# CELE_ZK973.9 – SS18 N-terminal domain-containing protein, Caenorhabditis elegans

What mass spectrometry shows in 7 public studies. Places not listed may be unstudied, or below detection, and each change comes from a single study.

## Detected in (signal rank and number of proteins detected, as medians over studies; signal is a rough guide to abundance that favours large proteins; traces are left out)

  whole body	no. 2100 of 4900 (2 studies, 1900 to 2300)
  whole organism	no. 2400 of 4800 (2 studies, 1900 to 2900)
  whole animal	no. 2700 of 4300 (1 study)
  young adult	no. 3300 of 5400 (1 study)

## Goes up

  UV-B (60 mJ/cm2, 6 h) vs mock treatment [whole L1 larvae of Caenorhabditis elegans (wild type N2)]: 1.6× (n=5)
  day 15 vs day 1 of adulthood, wild type [whole adult C. elegans worms]: 3.1× (n=4)

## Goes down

  daf-2(e1370) vs wild type, both at day 15 of adulthood [whole adult C. elegans worms]: 1.7× (n=4)